== RPS6 40S ribosomal protein S6 in Glycine max ==

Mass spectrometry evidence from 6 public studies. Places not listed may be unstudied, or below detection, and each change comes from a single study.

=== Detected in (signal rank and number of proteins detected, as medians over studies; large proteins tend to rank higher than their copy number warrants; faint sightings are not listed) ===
- leaf (Glycine max with Tetranychus urticae)  #270 of 840 (1 study)
- seed  #880 of 3500 (1 study)
- radicle  #920 of 3100 (1 study)
- root  #1600 of 5500 (1 study)
- leaf  #1400 of 4000 (2 studies, 310 to 2500)
- alternative protein food  #1700 of 4300 (1 study)